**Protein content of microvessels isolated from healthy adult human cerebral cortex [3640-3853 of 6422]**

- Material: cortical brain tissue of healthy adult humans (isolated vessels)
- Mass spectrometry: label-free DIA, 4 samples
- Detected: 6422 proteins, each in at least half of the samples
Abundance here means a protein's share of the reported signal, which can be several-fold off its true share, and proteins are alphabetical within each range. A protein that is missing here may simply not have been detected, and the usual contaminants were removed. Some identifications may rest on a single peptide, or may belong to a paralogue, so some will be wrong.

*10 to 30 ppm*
Symbol	Protein name
ABCA9	ATP-binding cassette sub-family A member 9
ABCC4	ATP-binding cassette sub-family C member 4
ACACA	Acetyl-CoA carboxylase 1
ACAD11	Acyl-CoA dehydrogenase family member 11
ADGRL2	Adhesion G protein-coupled receptor L2
ADH1B	All-trans-retinol dehydrogenase [NAD(+)] ADH1B
ADISSP	Adipose-secreted signaling protein
ADSS2	Adenylosuccinate synthetase isozyme 2
AK4	Adenylate kinase 4, mitochondrial
AKR1C2	Aldo-keto reductase family 1 member C2
ALDH1L1	Cytosolic 10-formyltetrahydrofolate dehydrogenase
ALG10/ALG10B	Dol-P-Glc:Glc(2)Man(9)GlcNAc(2)-PP-Dol alpha-1,2-glucosyltransferase
ANGPT2	Angiopoietin-2
ANKMY2	Ankyrin repeat and MYND domain-containing protein 2
ANTXR1	Anthrax toxin receptor 1
AP3S2	AP-3 complex subunit sigma-2
APCS	Serum amyloid P-component
APLP2	Amyloid beta precursor like protein 2
ARFGEF3	Brefeldin A-inhibited guanine nucleotide-exchange protein 3
ARPIN	Arpin
ASAP2	Arf-GAP with SH3 domain, ANK repeat and PH domain-containing protein 2
ASH2L	Set1/Ash2 histone methyltransferase complex subunit ASH2
ASL	Argininosuccinate lyase
ATP6V0A2	V-type proton ATPase 116 kDa subunit a 2
B4GALT1	Beta-1,4-galactosyltransferase 1
BAG6	Large proline-rich protein BAG6
BCAS3	BCAS3 microtubule associated cell migration factor
BRCC3	Lys-63-specific deubiquitinase BRCC36
BRMS1L	Breast cancer metastasis-suppressor 1-like protein
C6orf47	Uncharacterized protein C6orf47
CALCOCO1	Calcium-binding and coiled-coil domain-containing protein 1
CAPN5	Calpain-5
CCDC92	Coiled-coil domain-containing protein 92
CD276	CD276 antigen
CD36	Platelet glycoprotein 4
CD53	Leukocyte surface antigen CD53
CDC42BPA	Serine/threonine-protein kinase MRCK alpha
CFB	Complement factor B
CGNL1	Cingulin-like protein 1
CHCHD6	MICOS complex subunit MIC25
CHTOP	Chromatin target of PRMT1 protein
CLIP1	CAP-Gly domain-containing linker protein 1
CLPTM1L	Lipid scramblase CLPTM1L
CMBL	Carboxymethylenebutenolidase homolog
COX7A2	Cytochrome c oxidase subunit 7A2, mitochondrial
CUL2	Cullin-2
CUL4A	Cullin-4A
CUTC	Copper homeostasis protein cutC homolog
CYB561D2	Transmembrane reductase CYB561D2
DCTN3	Dynactin subunit 3
DDX21	Nucleolar RNA helicase 2
DDX42	ATP-dependent RNA helicase DDX42
DECR2	Peroxisomal 2,4-dienoyl-CoA reductase [(3E)-enoyl-CoA-producing]
DHRS13	Dehydrogenase/reductase SDR family member 13
DHX36	ATP-dependent DNA/RNA helicase DHX36
DNAJC1	DnaJ homolog subfamily C member 1
DOCK1	Dedicator of cytokinesis protein 1
DRAP1	Dr1-associated corepressor
DRG1	Developmentally-regulated GTP-binding protein 1
EARS2	Nondiscriminating glutamyl-tRNA synthetase EARS2, mitochondrial
EBNA1BP2	Probable rRNA-processing protein EBP2
ECHDC3	Enoyl-CoA hydratase domain-containing protein 3, mitochondrial
ECPAS	Proteasome adapter and scaffold protein ECM29
EFHD1	EF-hand domain-containing protein D1
EFR3B	Protein EFR3 homolog B
EIF1AX	Eukaryotic translation initiation factor 1A, X-chromosomal
EIF2B3	Translation initiation factor eIF2B subunit gamma
ELOVL7	Very long chain fatty acid elongase 7
EPN2	Epsin-2
EXOSC10	Exosome complex component 10
FEN1	Flap endonuclease 1
FKBP7	Peptidyl-prolyl cis-trans isomerase FKBP7
FRMD8	FERM domain-containing protein 8
FRRS1L	DOMON domain-containing protein FRRS1L
FRZB	Secreted frizzled-related protein 3
GABBR1	Gamma-aminobutyric acid type B receptor subunit 1
GAS6	Growth arrest-specific protein 6
GATM	Glycine amidinotransferase, mitochondrial
GCLC	Glutamate--cysteine ligase catalytic subunit
GMDS	GDP-mannose 4,6 dehydratase
GMPPB	Mannose-1-phosphate guanylyltransferase catalytic subunit beta
GMPS	GMP synthase [glutamine-hydrolyzing]
GOLGA5	Golgin subfamily A member 5
GORASP2	Golgi reassembly-stacking protein 2
GPR180	Integral membrane protein GPR180
GRIA3	Glutamate receptor 3
GRN	Progranulin
GSTM2	Glutathione S-transferase Mu 2
HAL	Histidine ammonia-lyase
HBS1L	HBS1-like protein
HEATR1	HEAT repeat-containing protein 1
HEG1	Protein HEG homolog 1
HIP1R	Huntingtin-interacting protein 1-related protein
HLA-DPA1	HLA class II histocompatibility antigen, DP alpha 1 chain
HPCAL4	Hippocalcin-like protein 4
IGHV3-7	Immunoglobulin heavy variable 3-7
INTS13	Integrator complex subunit 13
INTS8	Integrator complex subunit 8
KAT7	Histone acetyltransferase KAT7
LGI1	Leucine-rich glioma-inactivated protein 1
LMBRD1	Lysosomal cobalamin transport escort protein LMBD1
LRBA	Lipopolysaccharide-responsive and beige-like anchor protein
LRSAM1	E3 ubiquitin-protein ligase LRSAM1
LY6E	Lymphocyte antigen 6E
MAP2K4	Dual specificity mitogen-activated protein kinase kinase 4
MAP3K20	Mitogen-activated protein kinase kinase kinase 20
MAP3K5	Mitogen-activated protein kinase kinase kinase 5
MARK1	Serine/threonine-protein kinase MARK1
MFSD11	UNC93-like protein MFSD11
MICU1	Calcium uptake protein 1, mitochondrial
MLF2	Myeloid leukemia factor 2
MRGBP	MRG/MORF4L-binding protein
MRPL13	Large ribosomal subunit protein uL13m
MRPL48	Large ribosomal subunit protein mL48
MRPS2	Small ribosomal subunit protein uS2m
NDUFAF4	NADH dehydrogenase [ubiquinone] 1 alpha subcomplex assembly factor 4
NDUFV3	NADH dehydrogenase [ubiquinone] flavoprotein 3, mitochondrial
NEMF	Ribosome quality control complex subunit NEMF
NF1	Neurofibromin
NMNAT3	Nicotinamide/nicotinic acid mononucleotide adenylyltransferase 3
NOTCH3	Neurogenic locus notch homolog protein 3
NR2F2	COUP transcription factor 2
OSTF1	Osteoclast-stimulating factor 1
OTULINL	Inactive ubiquitin thioesterase OTULINL
PARP9	Protein mono-ADP-ribosyltransferase PARP9
PARS2	Probable proline--tRNA ligase, mitochondrial
PAWR	PRKC apoptosis WT1 regulator protein
PDE3A	cGMP-inhibited 3',5'-cyclic phosphodiesterase 3A
PDIA5	Protein disulfide-isomerase A5
PEA15	Astrocytic phosphoprotein PEA-15
PGK2	Phosphoglycerate kinase 2
PGM3	Phosphoacetylglucosamine mutase
PICK1	PRKCA-binding protein
PITPNM1	Membrane-associated phosphatidylinositol transfer protein 1
PLD2	Phospholipase D2
PLEKHO2	Pleckstrin homology domain-containing family O member 2
PNKP	Bifunctional polynucleotide phosphatase/kinase
PNMA1	Paraneoplastic antigen Ma1
PPIL1	Peptidyl-prolyl cis-trans isomerase-like 1
PPM1F	Protein phosphatase 1F
PPME1	Protein phosphatase methylesterase 1
PPP1R12C	Protein phosphatase 1 regulatory subunit 12C
PPP2R5C	Serine/threonine-protein phosphatase 2A 56 kDa regulatory subunit gamma isoform
PPP4R3A	Serine/threonine-protein phosphatase 4 regulatory subunit 3A
PPP6R2	Serine/threonine-protein phosphatase 6 regulatory subunit 2
PTN	Pleiotrophin
PUM3	Pumilio homolog 3
PWP2	Periodic tryptophan protein 2 homolog
RAB11FIP5	Rab11 family-interacting protein 5
RABGGTA	Geranylgeranyl transferase type-2 subunit alpha
RABL3	Rab-like protein 3
RAD23A	UV excision repair protein RAD23 homolog A
RANBP1	Ran-specific GTPase-activating protein
RANBP9	Ran-binding protein 9
RBM22	Pre-mRNA-splicing factor RBM22
RCSD1	CapZ-interacting protein
RING1	E3 ubiquitin-protein ligase RING1
RMND5A	E3 ubiquitin-protein transferase RMND5A
RPA2	Replication protein A 32 kDa subunit
RUFY3	Protein RUFY3
S100A16	Protein S100-A16
SCLY	Selenocysteine lyase
SCO2	Protein SCO2 homolog, mitochondrial
SEC22A	Vesicle-trafficking protein SEC22a
SETD7	Histone-lysine N-methyltransferase SETD7
SH3BGRL3	SH3 domain-binding glutamic acid-rich-like protein 3
SIDT2	SID1 transmembrane family member 2
SIRT3	NAD-dependent protein deacetylase sirtuin-3, mitochondrial
SKIC3	Superkiller complex protein 3
SLC16A4	Monocarboxylate transporter 5
SLC17A6	Vesicular glutamate transporter 2
SLC25A40	Mitochondrial glutathione transporter SLC25A40
SLC25A42	Mitochondrial coenzyme A transporter SLC25A42
SLC35B1	Solute carrier family 35 member B1
SPINT2	Kunitz-type protease inhibitor 2
SPRYD4	SPRY domain-containing protein 4
STK39	STE20/SPS1-related proline-alanine-rich protein kinase
SUGP2	SURP and G-patch domain-containing protein 2
TBP	TATA-box-binding protein
TBPL1	TATA box-binding protein-like 1
TBXAS1	Thromboxane-A synthase
TCERG1	Transcription elongation regulator 1
TES	Testin
THOC7	THO complex subunit 7
TLR3	Toll-like receptor 3
TMEM222	Transmembrane protein 222
TMEM97	Sigma intracellular receptor 2
TOR4A	Torsin-4A
TRAPPC9	Trafficking protein particle complex subunit 9
TRNT1	CCA tRNA nucleotidyltransferase 1, mitochondrial
TSPAN15	Tetraspanin-15
TSSC4	U5 small nuclear ribonucleoprotein TSSC4
TTYH3	Protein tweety homolog 3
TXNDC15	Thioredoxin domain-containing protein 15
TXNDC17	Thioredoxin domain-containing protein 17
TXNRD1	Thioredoxin reductase 1, cytoplasmic
UBA5	Ubiquitin-like modifier-activating enzyme 5
UBE2K	Ubiquitin-conjugating enzyme E2 K
UBE2O	(E3-independent) E2 ubiquitin-conjugating enzyme
UBE2Z	Ubiquitin-conjugating enzyme E2 Z
UBLCP1	Ubiquitin-like domain-containing CTD phosphatase 1
UFM1	Ubiquitin-fold modifier 1
UQCC1	Ubiquinol-cytochrome c reductase complex assembly factor 1
USE1	Vesicle transport protein USE1
UTP11	Probable U3 small nucleolar RNA-associated protein 11
UXS1	UDP-glucuronic acid decarboxylase 1
VAMP4	Vesicle-associated membrane protein 4
VPS18	Vacuolar protein sorting-associated protein 18 homolog
WASF1	Actin-binding protein WASF1
WASH6P	WAS protein family homolog 6
WASHC2A	WASH complex subunit 2A
YARS2	Tyrosine--tRNA ligase, mitochondrial
ZNF207	BUB3-interacting and GLEBS motif-containing protein ZNF207
ZNF22	Zinc finger protein 22